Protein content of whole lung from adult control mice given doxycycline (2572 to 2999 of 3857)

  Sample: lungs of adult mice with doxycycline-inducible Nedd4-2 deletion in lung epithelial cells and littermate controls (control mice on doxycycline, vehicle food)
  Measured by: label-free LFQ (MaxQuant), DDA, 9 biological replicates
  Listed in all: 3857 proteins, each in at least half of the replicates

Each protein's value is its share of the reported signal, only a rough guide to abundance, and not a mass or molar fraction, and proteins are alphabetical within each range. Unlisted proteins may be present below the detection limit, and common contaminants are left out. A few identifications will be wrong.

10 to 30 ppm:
  Aarsd1 Alanyl-tRNA editing protein Aarsd1 [Q3THG9]
  Abcb7 Iron-sulfur clusters transporter ABCB7, mitochondrial [Q61102]
  Abcg2 Broad substrate specificity ATP-binding cassette transporter ABCG2 [Q7TMS5]
  Abhd11 sn-1-specific diacylglycerol lipase ABHD11 [Q8K4F5]
  Abracl Costars family protein ABRACL [Q4KML4]
  Acy3 N-acyl-aromatic-L-amino acid amidohydrolase (carboxylate-forming) [Q91XE4]
  Acyp2 Acylphosphatase-2 [P56375]
  Ada Adenosine deaminase [P03958]
  Adam9 Disintegrin and metalloproteinase domain-containing protein 9 [Q61072]
  Adipoq Adiponectin [Q60994]
  Adnp Activity-dependent neuroprotector homeobox protein [Q9Z103]
  Adprh ADP-ribosylhydrolase ARH1 [P54923]
  Adrm1 Proteasomal ubiquitin receptor ADRM1 [Q9JKV1]
  Agap3 Arf-GAP with GTPase, ANK repeat and PH domain-containing protein 3 [Q8VHH5]
  Agfg2 Arf-GAP domain and FG repeat-containing protein 2 [Q80WC7]
  Akap8 A-kinase anchor protein 8 [Q9DBR0]
  Akr1c13 Aldo-keto reductase family 1 member C13 [Q8VC28]
  Aldh1b1 Aldehyde dehydrogenase X, mitochondrial [Q9CZS1]
  Alkbh3 Alpha-ketoglutarate-dependent dioxygenase alkB homolog 3 [Q8K1E6]
  Alox5ap Arachidonate 5-lipoxygenase-activating protein [P30355]
  Amt Aminomethyltransferase, mitochondrial [Q8CFA2]
  Anapc1 Anaphase-promoting complex subunit 1 [P53995]
  Ano10 Anoctamin-10 [Q8BH79]
  Ap3m1 AP-3 complex subunit mu-1 [Q9JKC8]
  Apom Apolipoprotein M [Q9Z1R3]
  Aprt Adenine phosphoribosyltransferase [P08030]
  Arfgap1 ADP-ribosylation factor GTPase-activating protein 1 [Q9EPJ9]
  Arglu1 Arginine and glutamate-rich protein 1 [Q3UL36]
  Arhgap23 Rho GTPase-activating protein 23 [Q69ZH9]
  Arhgap29 Rho GTPase-activating protein 29 [Q8CGF1]
  Arih1 E3 ubiquitin-protein ligase ARIH1 [Q9Z1K5]
  Arl15 ADP-ribosylation factor-like protein 15 [Q8BGR6]
  Arl6ip6 ADP-ribosylation factor-like protein 6-interacting protein 6 [Q8BH07]
  Armc1 Armadillo repeat-containing protein 1 [Q9D7A8]
  Arsa Arylsulfatase A [P50428]
  Art3 Ecto-ADP-ribosyltransferase 3 [Q8R2G4]
  Asap1 Arf-GAP with SH3 domain, ANK repeat and PH domain-containing protein 1 [Q9QWY8]
  Atp2c1 Calcium-transporting ATPase type 2C member 1 [Q80XR2]
  Atp5f1e ATP synthase F(1) complex subunit epsilon, mitochondrial [P56382]
  Atp6v1c1 V-type proton ATPase subunit C 1 [Q9Z1G3]
  Atp6v1d V-type proton ATPase subunit D [P57746]
  Atxn10 Ataxin-10 [P28658]
  Atxn2 Ataxin-2 [O70305]
  Bcap29 B-cell receptor-associated protein 29 [Q61334]
  Bcas3 BCAS3 microtubule associated cell migration factor [Q8CCN5]
  Bckdha 2-oxoisovalerate dehydrogenase subunit alpha, mitochondrial [P50136]
  Bckdhb 2-oxoisovalerate dehydrogenase subunit beta, mitochondrial [Q6P3A8]
  Bcl2l13 Bcl-2-like protein 13 [P59017]
  Bcr Breakpoint cluster region protein [Q6PAJ1]
  Bicd2 Protein bicaudal D homolog 2 [Q921C5]
  Bid BH3-interacting domain death agonist [P70444]
  Bmper BMP-binding endothelial regulator protein [Q8CJ69]
  Bnip1 Vesicle transport protein SEC20 [Q6QD59]
  Borcs6 BLOC-1-related complex subunit 6 [Q9D6W8]
  C1qb Complement C1q subcomponent subunit B [P14106]
  C2cd2 C2 domain-containing protein 2 [E9Q3C1]
  Ca8 Carbonic anhydrase-related protein [P28651]
  Cab39 Calcium-binding protein 39 [Q06138]
  Capn5 Calpain-5 [O08688]
  Ccpg1 Cell cycle progression protein 1 [Q640L3]
  Ccs Copper chaperone for superoxide dismutase [Q9WU84]
  Cd5l CD5 antigen-like [Q9QWK4]
  Cd81 CD81 antigen [P35762]
  Cdc42se1 CDC42 small effector protein 1 [Q8BHL7]
  Cdc73 Parafibromin [Q8JZM7]
  Cdkn1b Cyclin-dependent kinase inhibitor 1B [P46414]
  Cdkn2aip CDKN2A-interacting protein [Q8BI72]
  Cep170 Centrosomal protein of 170 kDa [Q6A065]
  Cept1 Choline/ethanolaminephosphotransferase 1 [Q8BGS7]
  Ces1f Carboxylesterase 1F [Q91WU0]
  Cfap20 Cilia- and flagella-associated protein 20 [Q8BTU1]
  Cherp Calcium homeostasis endoplasmic reticulum protein [Q8CGZ0]
  Chi3l1 Chitinase-3-like protein 1 [Q61362]
  Chmp1b1 Charged multivesicular body protein 1B1 [Q99LU0]
  Ciapin1 Anamorsin [Q8WTY4]
  Cisd3 CDGSH iron-sulfur domain-containing protein 3, mitochondrial [B1AR13]
  Clip2 CAP-Gly domain-containing linker protein 2 [Q9Z0H8]
  Clybl Citramalyl-CoA lyase, mitochondrial [Q8R4N0]
  Cmbl Carboxymethylenebutenolidase homolog [Q8R1G2]
  Cnot1 CCR4-NOT transcription complex subunit 1 [Q6ZQ08]
  Col7a1 Collagen alpha-1(VII) chain [Q63870]
  Commd5 COMM domain-containing protein 5 [Q8R395]
  Commd9 COMM domain-containing protein 9 [Q8K2Q0]
  Cpa3 Mast cell carboxypeptidase A [P15089]
  Cpsf2 Cleavage and polyadenylation specificity factor subunit 2 [O35218]
  Cpsf3 Cleavage and polyadenylation specificity factor subunit 3 [Q9QXK7]
  Creb1/Crem Cyclic AMP-responsive element-binding protein 1 [Q01147]
  Crtc2 CREB-regulated transcription coactivator 2 [Q3U182]
  Cryzl1 Quinone oxidoreductase-like protein 1 [Q921W4]
  Cryzl2 Quinone oxidoreductase-like protein 2 [Q3UNZ8]
  Csnk1a1 Casein kinase I isoform alpha [Q8BK63]
  Ctdsp1 Carboxy-terminal domain RNA polymerase II polypeptide A small phosphatase 1 [P58466]
  Ctdspl CTD small phosphatase-like protein [P58465]
  Ctnnbl1 Beta-catenin-like protein 1 [Q9CWL8]
  Ctps2 CTP synthase 2 [P70303]
  Ctsg Cathepsin G [P28293]
  Ctsl Procathepsin L [P06797]
  Cul1 Cullin-1 [Q9WTX6]
  Cul5 Cullin-5 [Q9D5V5]
  Cwc15 Spliceosome-associated protein CWC15 homolog [Q9JHS9]
  Cyb5r1 NADH-cytochrome b5 reductase 1 [Q9DB73]
  Cybb NADPH oxidase 2 [Q61093]
  Dcun1d1 DCN1-like protein 1 [Q9QZ73]
  Dennd3 DENN domain-containing protein 3 [A2RT67]
  Dgkz Diacylglycerol kinase zeta [Q80UP3]
  Dglucy D-glutamate cyclase, mitochondrial [Q8BH86]
  Dhrs7b Dehydrogenase/reductase SDR family member 7B [Q99J47]
  Diaph2 Protein diaphanous homolog 2 [O70566]
  Dis3 Exosome complex exonuclease RRP44 [Q9CSH3]
  Dlc1 Rho GTPase-activating protein 7 [Q9R0Z9]
  Dnaja4 DnaJ homolog subfamily A member 4 [Q9JMC3]
  Dnajc7 DnaJ homolog subfamily C member 7 [Q9QYI3]
  Dock1 Dedicator of cytokinesis protein 1 [Q8BUR4]
  Dock2 Dedicator of cytokinesis protein 2 [Q8C3J5]
  Dpp8 Dipeptidyl peptidase 8 [Q80YA7]
  Dpp9 Dipeptidyl peptidase 9 [Q8BVG4]
  Drg2 Developmentally-regulated GTP-binding protein 2 [Q9QXB9]
  Dus3l tRNA-dihydrouridine(47) synthase [NAD(P)(+)]-like [Q91XI1]
  Edc3 Enhancer of mRNA-decapping protein 3 [Q8K2D3]
  Efnb2 Ephrin-B2 [P52800]
  Eif3j1/Eif3j2 Eukaryotic translation initiation factor 3 subunit J-A [Q3UGC7]
  Elmo2 Engulfment and cell motility protein 2 [Q8BHL5]
  Emc2 ER membrane protein complex subunit 2 [Q9CRD2]
  Emc8 ER membrane protein complex subunit 8 [O70378]
  Eny2 Transcription and mRNA export factor ENY2 [Q9JIX0]
  Epb41l3 Band 4.1-like protein 3 [Q9WV92]
  Erg Transcriptional regulator ERG [P81270]
  Erlin1 Erlin-1 [Q91X78]
  Ermp1 Endoplasmic reticulum metallopeptidase 1 [Q3UVK0]
  Exoc3 Exocyst complex component 3 [Q6KAR6]
  Exoc6b Exocyst complex component 6B [A6H5Z3]
  Exosc10 Exosome complex component 10 [P56960]
  Fabp1 Fatty acid-binding protein, liver [P12710]
  Fam114a2 Protein FAM114A2 [Q8VE88]
  Fbxo6 F-box only protein 6 [Q9QZN4]
  Fcer1g High affinity immunoglobulin epsilon receptor subunit gamma [P20491]
  Fdxr NADPH:adrenodoxin oxidoreductase, mitochondrial [Q61578]
  Fip1l1 Pre-mRNA 3'-end-processing factor FIP1 [Q9D824]
  Fkbp11 Peptidyl-prolyl cis-trans isomerase FKBP11 [Q9D1M7]
  Flrt3 Leucine-rich repeat transmembrane protein FLRT3 [Q8BGT1]
  Frmd4a FERM domain-containing protein 4A [Q8BIE6]
  Frmd8 FERM domain-containing protein 8 [Q3UFK8]
  Fry Protein furry homolog [E9Q8I9]
  Fyco1 FYVE and coiled-coil domain-containing protein 1 [Q8VDC1]
  Gaa Lysosomal alpha-glucosidase [P70699]
  Gatad2b Transcriptional repressor p66-beta [Q8VHR5]
  Gcc2 GRIP and coiled-coil domain-containing protein 2 [Q8CHG3]
  Gcsh Glycine cleavage system H protein, mitochondrial [Q91WK5]
  Gga1 ADP-ribosylation factor-binding protein GGA1 [Q8R0H9]
  Gimap8 GTPase IMAP family member 8 [Q75N62]
  Gipc2 PDZ domain-containing protein GIPC2 [Q9Z2H7]
  Glrx5 Glutaredoxin-related protein 5, mitochondrial [Q80Y14]
  Gm2a Ganglioside GM2 activator [Q60648]
  Gmpr2 GMP reductase 2 [Q99L27]
  Gng5 Guanine nucleotide-binding protein G(I)/G(S)/G(O) subunit gamma-5 [Q80SZ7]
  Gnl1 Guanine nucleotide-binding protein-like 1 [P36916]
  Gpc4 Glypican-4 [P51655]
  Gpihbp1 Glycosylphosphatidylinositol-anchored high density lipoprotein-binding protein 1 [Q9D1N2]
  Gpsm3 G-protein-signaling modulator 3 [Q3U1Z5]
  Grk5 G protein-coupled receptor kinase 5 [Q8VEB1]
  Gsr Glutathione reductase, mitochondrial [P47791]
  Gstk1 Glutathione S-transferase kappa 1 [Q9DCM2]
  Gtf2i General transcription factor II-I [Q9ESZ8]
  Gtf3c1 General transcription factor 3C polypeptide 1 [Q8K284]
  Gvin1 Interferon-induced very large GTPase 1 [Q80SU7]
  Hdgfl2 Hepatoma-derived growth factor-related protein 2 [Q3UMU9]
  Hgfac Hepatocyte growth factor activator serine protease [Q9R098]
  Hmcn1 Hemicentin-1 [D3YXG0]
  Htra1 Serine protease HTRA1 [Q9R118]
  Iba57 Iron-sulfur cluster assembly factor IBA57, mitochondrial [Q8CAK1]
  Ifi211/Ifi205a Interferon-activable protein 211 [P0DOV1]
  Igf1r Insulin-like growth factor 1 receptor [Q60751]
  Ilvbl 2-hydroxyacyl-CoA lyase 2 [Q8BU33]
  Inppl1 Phosphatidylinositol 3,4,5-trisphosphate 5-phosphatase 2 [Q6P549]
  Ipo7 Importin-7 [Q9EPL8]
  Irf2bp2 Interferon regulatory factor 2-binding protein 2 [E9Q1P8]
  Irf2bpl Probable E3 ubiquitin-protein ligase IRF2BPL [Q8K3X4]
  Isca2 Iron-sulfur cluster assembly 2 homolog, mitochondrial [Q9DCB8]
  Itpr2 Inositol 1,4,5-trisphosphate-gated calcium channel ITPR2 [Q9Z329]
  Jpt2 Jupiter microtubule associated homolog 2 [Q6PGH2]
  Kif1b Kinesin-like protein KIF1B [Q60575]
  Klc2 Kinesin light chain 2 [O88448]
  Kpna1 Importin subunit alpha-5 [Q60960]
  Kpna3 Importin subunit alpha-4 [O35344]
  Lactb Serine beta-lactamase-like protein LACTB, mitochondrial [Q9EP89]
  Lamtor3 Ragulator complex protein LAMTOR3 [O88653]
  Lifr Leukemia inhibitory factor receptor [P42703]
  Lox Protein-lysine 6-oxidase [P28301]
  Lrch1 Leucine-rich repeat and calponin homology domain-containing protein 1 [P62046]
  Lrrc45 Leucine-rich repeat-containing protein 45 [Q8CIM1]
  Lrrc8c Volume-regulated anion channel subunit LRRC8C [Q8R502]
  Lrrk2 Leucine-rich repeat serine/threonine-protein kinase 2 [Q5S006]
  Lrrn4 Leucine-rich repeat neuronal protein 4 [P59383]
  Lsm4 U6 snRNA-associated Sm-like protein LSm4 [Q9QXA5]
  Lzic Protein LZIC [Q8K3C3]
  Man2a1 Alpha-mannosidase 2 [P27046]
  Man2b1 Lysosomal alpha-mannosidase [O09159]
  Map1a Microtubule-associated protein 1A [Q9QYR6]
  Map2k1 Dual specificity mitogen-activated protein kinase kinase 1 [P31938]
  Map7 Ensconsin [O88735]
  Mapk14 Mitogen-activated protein kinase 14 [P47811]
  Mark3 MAP/microtubule affinity-regulating kinase 3 [Q03141]
  Marveld1 MARVEL domain-containing protein 1 [Q7TQJ1]
  Mbd2 Methyl-CpG-binding domain protein 2 [Q9Z2E1]
  Mcrip1 Mapk-regulated corepressor-interacting protein 1 [Q3UGS4]
  Metap1 Methionine aminopeptidase 1 [Q8BP48]
  Mfap1b/Mfap1a Microfibrillar-associated protein 1B [C0HKD9]
  Mff Mitochondrial fission factor [Q6PCP5]
  Mical2 [F-actin]-monooxygenase MICAL2 [Q8BML1]
  Micu1 Calcium uptake protein 1, mitochondrial [Q8VCX5]
  Mlst8 Target of rapamycin complex subunit LST8 [Q9DCJ1]
  Mmp3/Mmp10 Stromelysin-1 [P28862]
  Mpi Mannose-6-phosphate isomerase [Q924M7]
  Mrtfb Myocardin-related transcription factor B [P59759]
  Msrb2 Methionine-R-sulfoxide reductase B2, mitochondrial [Q78J03]
  Mtch1 Mitochondrial carrier homolog 1 [Q791T5]
  Mthfd1l Monofunctional C1-tetrahydrofolate synthase, mitochondrial [Q3V3R1]
  Mtmr2 Phosphatidylinositol-3,5-bisphosphate 3-phosphatase MTMR2 [Q9Z2D1]
  Mtor Serine/threonine-protein kinase mTOR [Q9JLN9]
  Mtx2 Metaxin-2 [O88441]
  Mybbp1a Myb-binding protein 1A [Q7TPV4]
  Mycbp c-Myc-binding protein [Q9EQS3]
  Myom1 Myomesin-1 [Q62234]
  Naa15 N-alpha-acetyltransferase 15, NatA auxiliary subunit [Q80UM3]
  Naa50 N-alpha-acetyltransferase 50 [Q6PGB6]
  Nadk2 NAD kinase 2, mitochondrial [Q8C5H8]
  Nae1 NEDD8-activating enzyme E1 regulatory subunit [Q8VBW6]
  Nagk N-acetyl-D-glucosamine kinase [Q9QZ08]
  Nasp Nuclear autoantigenic sperm protein [Q99MD9]
  Ncald Neurocalcin-delta [Q91X97]
  Ncbp1 Nuclear cap-binding protein subunit 1 [Q3UYV9]
  Ncf2 Neutrophil cytosol factor 2 [O70145]
  Ndrg1 Protein NDRG1 [Q62433]
  Ndufa11 NADH dehydrogenase [ubiquinone] 1 alpha subcomplex subunit 11 [Q9D8B4]
  Ndufb3 NADH dehydrogenase [ubiquinone] 1 beta subcomplex subunit 3 [Q9CQZ6]
  Ndufs7 NADH dehydrogenase [ubiquinone] iron-sulfur protein 7, mitochondrial [Q9DC70]
  Ndufv3 NADH dehydrogenase [ubiquinone] flavoprotein 3, mitochondrial [Q8BK30]
  Nectin2 Nectin-2 [P32507]
  Nedd4l E3 ubiquitin-protein ligase NEDD4-like [Q8CFI0]
  Nek7 Serine/threonine-protein kinase Nek7 [Q9ES74]
  Nelfe Negative elongation factor E [P19426]
  Nexn Nexilin [Q7TPW1]
  Nf2 Merlin [P46662]
  Nfix Nuclear factor 1 X-type [P70257]
  Nif3l1 NIF3-like protein 1 [Q9EQ80]
  Npc1 NPC intracellular cholesterol transporter 1 [O35604]
  Nploc4 Nuclear protein localization protein 4 homolog [P60670]
  Npr3 Atrial natriuretic peptide receptor 3 [P70180]
  Nqo2 Ribosyldihydronicotinamide dehydrogenase [quinone] [Q9JI75]
  Nr3c1 Glucocorticoid receptor [P06537]
  Nras GTPase NRas [P08556]
  Nrdc Nardilysin [Q8BHG1]
  Nt5c3a Cytosolic 5'-nucleotidase 3A [Q9D020]
  Nudcd2 NudC domain-containing protein 2 [Q9CQ48]
  Nup107 Nuclear pore complex protein Nup107 [Q8BH74]
  Nup62 Nuclear pore glycoprotein p62 [Q63850]
  Nvl Nuclear valosin-containing protein-like [Q9DBY8]
  Nxf1 Nuclear RNA export factor 1 [Q99JX7]
  Ociad2 OCIA domain-containing protein 2 [Q9D8W7]
  Ola1 Obg-like ATPase 1 [Q9CZ30]
  Olfml3 Olfactomedin-like protein 3 [Q8BK62]
  Osbpl8 Oxysterol-binding protein-related protein 8 [B9EJ86]
  Osbpl9 Oxysterol-binding protein-related protein 9 [A2A8Z1]
  P01878 Ig alpha chain C region
  P4ha2 Prolyl 4-hydroxylase subunit alpha-2 [Q60716]
  Paf1 RNA polymerase II-associated factor 1 homolog [Q8K2T8]
  Papln Papilin [Q9EPX2]
  Pcif1 mRNA (2'-O-methyladenosine-N(6)-)-methyltransferase [P59114]
  Pcnt Pericentrin [P48725]
  Pcolce Procollagen C-endopeptidase enhancer 1 [Q61398]
  Pdcd4 Programmed cell death protein 4 [Q61823]
  Pdgfra Platelet-derived growth factor receptor alpha [P26618]
  Pdk3 [Pyruvate dehydrogenase (acetyl-transferring)] kinase isozyme 3, mitochondrial [Q922H2]
  Pdlim4 PDZ and LIM domain protein 4 [P70271]
  Pdp1 [Pyruvate dehydrogenase [acetyl-transferring]]-phosphatase 1, mitochondrial [Q3UV70]
  Pdpr Pyruvate dehydrogenase phosphatase regulatory subunit, mitochondrial [Q7TSQ8]
  Pex19 Peroxisomal biogenesis factor 19 [Q8VCI5]
  Pfn2 Profilin-2 [Q9JJV2]
  Phf1 PHD finger protein 1 [Q9Z1B8]
  Phlda3 Pleckstrin homology-like domain family A member 3 [Q9WV95]
  Pi4ka Phosphatidylinositol 4-kinase alpha [E9Q3L2]
  Pik3r1 Phosphatidylinositol 3-kinase regulatory subunit alpha [P26450]
  Pip4k2c Phosphatidylinositol 5-phosphate 4-kinase type-2 gamma [Q91XU3]
  Pitpnm2 Membrane-associated phosphatidylinositol transfer protein 2 [Q6ZPQ6]
  Pklr Pyruvate kinase PKLR [P53657]
  Plac9 Placenta-specific protein 9 [Q8K262]
  Plbd2 Putative phospholipase B-like 2 [Q3TCN2]
  Plek Pleckstrin [Q9JHK5]
  Pmpcb Mitochondrial-processing peptidase subunit beta [Q9CXT8]
  Polr2c DNA-directed RNA polymerase II subunit RPB3 [P97760]
  Ppig Peptidyl-prolyl cis-trans isomerase G [A2AR02]
  Ppih Peptidyl-prolyl cis-trans isomerase H [Q9D868]
  Ppp1r11 E3 ubiquitin-protein ligase PPP1R11 [Q8K1L5]
  Ppt1 Palmitoyl-protein thioesterase 1 [O88531]
  Prorsd1 Prolyl-tRNA synthetase associated domain-containing protein 1 [Q9D820]
  Prpf3 U4/U6 small nuclear ribonucleoprotein Prp3 [Q922U1]
  Prpf31 U4/U6 small nuclear ribonucleoprotein Prp31 [Q8CCF0]
  Prpf40a Pre-mRNA-processing factor 40 homolog A [Q9R1C7]
  Ptk2b Protein-tyrosine kinase 2-beta [Q9QVP9]
  Ptpn12 Tyrosine-protein phosphatase non-receptor type 12 [P35831]
  Ptprb Receptor-type tyrosine-protein phosphatase beta [B2RU80]
  Ptprg Receptor-type tyrosine-protein phosphatase gamma [Q05909]
  Ptprk Receptor-type tyrosine-protein phosphatase kappa [P35822]
  Q3TQI7 Splicing factor C9orf78 homolog
  Q80X32 UPF0461 protein C5orf24 homolog
  Rab11fip5 Rab11 family-interacting protein 5 [Q8R361]
  Rab27a Ras-related protein Rab-27A [Q9ERI2]
  Rab3gap1 Rab3 GTPase-activating protein catalytic subunit [Q80UJ7]
  Rabif Guanine nucleotide exchange factor MSS4 [Q91X96]
  Radil Ras-associating and dilute domain-containing protein [Q69Z89]
  Rangap1 Ran GTPase-activating protein 1 [P46061]
  Rap2a Ras-related protein Rap-2a [Q80ZJ1]
  Rasgrf2 Ras-specific guanine nucleotide-releasing factor 2 [P70392]
  Rasgrp2 RAS guanyl-releasing protein 2 [Q9QUG9]
  Rassf2 Ras association domain-containing protein 2 [Q8BMS9]
  Raver1 Ribonucleoprotein PTB-binding 1 [Q9CW46]
  Rbbp6 E3 ubiquitin-protein ligase RBBP6 [P97868]
  Rbpms RNA-binding protein with multiple splicing [Q9WVB0]
  Rdh11 Retinol dehydrogenase 11 [Q9QYF1]
  Rdh14 Retinol dehydrogenase 14 [Q9ERI6]
  Reep6 Receptor expression-enhancing protein 6 [Q9JM62]
  Reps1 RalBP1-associated Eps domain-containing protein 1 [O54916]
  Rexo2 Oligoribonuclease, mitochondrial [Q9D8S4]
  Rgs10 Regulator of G-protein signaling 10 [Q9CQE5]
  Rida 2-iminobutanoate/2-iminopropanoate deaminase [P52760]
  Ripor1 Rho family-interacting cell polarization regulator 1 [Q68FE6]
  Rnf181 E3 ubiquitin-protein ligase RNF181 [Q9CY62]
  Rnf2 E3 ubiquitin-protein ligase RING2 [Q9CQJ4]
  Rnf5 E3 ubiquitin-protein ligase RNF5 [O35445]
  Rpa3 Replication protein A 14 kDa subunit [Q9CQ71]
  Rpe Ribulose-phosphate 3-epimerase [Q8VEE0]
  Rps27 Small ribosomal subunit protein eS27 [Q6ZWU9]
  Rps6ka4 Ribosomal protein S6 kinase alpha-4 [Q9Z2B9]
  Rrp9 U3 small nucleolar RNA-interacting protein 2 [Q91WM3]
  Rtkn2 Rhotekin-2 [Q14B46]
  Rusf1 RUS family member 1 [Q91W34]
  Sardh Sarcosine dehydrogenase, mitochondrial [Q99LB7]
  Sash1 SAM and SH3 domain-containing protein 1 [P59808]
  Scly Selenocysteine lyase [Q9JLI6]
  Sdcbp Syntenin-1 [O08992]
  Sec61a1 Protein transport protein Sec61 subunit alpha isoform 1 [P61620]
  Sec61g Protein transport protein Sec61 subunit gamma [P60060]
  Sema3c Semaphorin-3C [Q62181]
  Sgcb Beta-sarcoglycan [P82349]
  Sh3glb2 Endophilin-B2 [Q8R3V5]
  Sh3kbp1 SH3 domain-containing kinase-binding protein 1 [Q8R550]
  Shc1 SHC-transforming protein 1 [P98083]
  She SH2 domain-containing adapter protein E [Q8BSD5]
  Shroom2 Protein Shroom2 [A2ALU4]
  Shtn1 Shootin-1 [Q8K2Q9]
  Sirt5 NAD-dependent protein deacylase sirtuin-5, mitochondrial [Q8K2C6]
  Skic8 Superkiller complex protein 8 [Q9ERF3]
  Slc12a4 Solute carrier family 12 member 4 [Q9JIS8]
  Slc25a24 Mitochondrial adenyl nucleotide antiporter SLC25A24 [Q8BMD8]
  Slc27a1 Long-chain fatty acid transport protein 1 [Q60714]
  Slc27a4 Long-chain fatty acid transport protein 4 [Q91VE0]
  Slc43a3 Equilibrative nucleobase transporter 1 [A2AVZ9]
  Smad3 Mothers against decapentaplegic homolog 3 [Q8BUN5]
  Smap Small acidic protein [Q9R0P4]
  Smap2 Stromal membrane-associated protein 2 [Q7TN29]
  Smarcb1 SWI/SNF-related matrix-associated actin-dependent regulator of chromatin subfamily B member 1 [Q9Z0H3]
  Smarcd2 SWI/SNF-related matrix-associated actin-dependent regulator of chromatin subfamily D member 2 [Q99JR8]
  Snap47 Synaptosomal-associated protein 47 [Q8R570]
  Soat1 Sterol O-acyltransferase 1 [Q61263]
  Sp3 Transcription factor Sp3 [O70494]
  Spock2 Testican-2 [Q9ER58]
  Srgap2 SLIT-ROBO Rho GTPase-activating protein 2 [Q91Z67]
  Srm Spermidine synthase [Q64674]
  Srp14 Signal recognition particle 14 kDa protein [P16254]
  Srp68 Signal recognition particle subunit SRP68 [Q8BMA6]
  Srp9 Signal recognition particle 9 kDa protein [P49962]
  Srrm1 Serine/arginine repetitive matrix protein 1 [Q52KI8]
  Stam Signal transducing adapter molecule 1 [P70297]
  Stx5 Syntaxin-5 [Q8K1E0]
  Stx8 Syntaxin-8 [O88983]
  Surf4 Surfeit locus protein 4 [Q64310]
  Syap1 Synapse-associated protein 1 [Q9D5V6]
  Syf2 Pre-mRNA-splicing factor SYF2 [Q9D198]
  Sympk Symplekin [Q80X82]
  Szrd1 SUZ RNA-binding domain-containing [Q6NXN1]
  Taf5 Transcription initiation factor TFIID subunit 5 [Q8C092]
  Tbc1d10a TBC1 domain family member 10A [P58802]
  Tbc1d9b TBC1 domain family member 9B [Q5SVR0]
  Tbcel Tubulin-specific chaperone cofactor E-like protein [Q8C5W3]
  Tbl2 Transducin beta-like protein 2 [Q9R099]
  Thbs3 Thrombospondin-3 [Q05895]
  Them6 Protein THEM6 [Q80ZW2]
  Tmcc3 Transmembrane and coiled-coil domain protein 3 [Q8R310]
  Tmed3 Transmembrane emp24 domain-containing protein 3 [Q78IS1]
  Tnpo2 Transportin-2 [Q99LG2]
  Tomm20 Mitochondrial import receptor subunit TOM20 homolog [Q9DCC8]
  Tor1aip2 Torsin-1A-interacting protein 2 [Q8BYU6]
  Tor3a Torsin-3A [Q9ER38]
  Tp53bp1 TP53-binding protein 1 [P70399]
  Trappc11 Trafficking protein particle complex subunit 11 [B2RXC1]
  Trappc3 Trafficking protein particle complex subunit 3 [O55013]
  Trim3 Tripartite motif-containing protein 3 [Q9R1R2]
  Tsn Translin [Q62348]
  Tspan13 Tetraspanin-13 [Q9D8C2]
  Tuba8 Tubulin alpha-8 chain [Q9JJZ2]
  U2af1/U2af1l4 Splicing factor U2AF 35 kDa subunit [Q9D883]
  Ube2d3/Ube2d2 Ubiquitin-conjugating enzyme E2 D3 [P61079]
  Ubl5 Ubiquitin-like protein 5 [Q9EPV8]
  Ubr1 E3 ubiquitin-protein ligase UBR1 [O70481]
  Ubxn6 UBX domain-containing protein 6 [Q99PL6]
  Ufc1 Ubiquitin-fold modifier-conjugating enzyme 1 [Q9CR09]
  Ufl1 E3 UFM1-protein ligase 1 [Q8CCJ3]
  Ugdh UDP-glucose 6-dehydrogenase [O70475]
  Usp15 Ubiquitin carboxyl-terminal hydrolase 15 [Q8R5H1]
  Usp19 Ubiquitin carboxyl-terminal hydrolase 19 [Q3UJD6]
  Usp25 Ubiquitin carboxyl-terminal hydrolase 25 [P57080]
  Vamp5 Vesicle-associated membrane protein 5 [Q9Z2P8]
  Vps11 Vacuolar protein sorting-associated protein 11 homolog [Q91W86]
  Vps26b Vacuolar protein sorting-associated protein 26B [Q8C0E2]
  Vps28 Vacuolar protein sorting-associated protein 28 homolog [Q9D1C8]
  Vps36 Vacuolar protein-sorting-associated protein 36 [Q91XD6]
  Vps52 Vacuolar protein sorting-associated protein 52 homolog [Q8C754]
  Wdr11 WD repeat-containing protein 11 [Q8K1X1]
  Wdr33 pre-mRNA 3' end processing protein WDR33 [Q8K4P0]
  Wdr91 WD repeat-containing protein 91 [Q7TMQ7]
  Wtap Pre-mRNA-splicing regulator WTAP [Q9ER69]
  Wwc2 Protein WWC2 [Q6NXJ0]
  Xpo1 Exportin-1 [Q6P5F9]
  Zbtb20 Zinc finger and BTB domain-containing protein 20 [Q8K0L9]
  Zdhhc5 Palmitoyltransferase ZDHHC5 [Q8VDZ4]
  Zfyve21 Zinc finger FYVE domain-containing protein 21 [Q8VCM3]
  Zmynd11 Zinc finger MYND domain-containing protein 11 [Q8R5C8]
  Znfx1 NFX1-type zinc finger-containing protein 1 [Q8R151]